**acpA (Acyl carrier protein), Bacillus subtilis**

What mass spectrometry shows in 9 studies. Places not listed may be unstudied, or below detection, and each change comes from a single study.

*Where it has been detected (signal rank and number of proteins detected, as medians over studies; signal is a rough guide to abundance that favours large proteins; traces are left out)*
• spores and germinating cells; no. 35 of 1500 (1 study)
• cultured cells; no. 72 of 1700 (6 studies, 20 to 690)
• spores; no. 100 of 1300 (1 study)

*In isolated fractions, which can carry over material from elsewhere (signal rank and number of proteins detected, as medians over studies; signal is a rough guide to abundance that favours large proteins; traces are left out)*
• cultured cells, cytosol; no. 11 of 1100 (1 study)
• cultured cells, soluble fraction; no. 340 of 1700 (1 study)

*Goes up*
• Bacillus subtilis PY79 cells with clean deletion of rsbRA-rsbS and all other stressosome components | 3% ethanol (60 min) vs untreated, in stressosome deletion strain | 2.3× (n=3)
• Bacillus subtilis PY79 cells with stop codons in rsbRA and rsbS and deletion of other stressosome components | 3% ethanol (60 min) vs untreated, in rsbRA/rsbS stop-codon strain | 4× (n=3)
• Bacillus subtilis 168 cells grown in LB | transition phase vs late exponential phase, wild type | 1.5× (n=4)
• Bacillus subtilis 168 cells grown in LB | transition phase vs late exponential phase, (p)ppGpp0 ymcA double mutant | 1.6× (n=4)
• Bacillus subtilis 168 cells grown in LB | ymcA deletion vs wild type, late exponential phase | 1.9× (n=4)

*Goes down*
• Bacillus subtilis PY79 cells with stop codons in rsbRA and rsbS and deletion of other stressosome components vs Bacillus subtilis PY79 wild-type cells | rsbRA and rsbS stop codons with other stressosome component deletions vs wild type, untreated | 1.6× (n=3)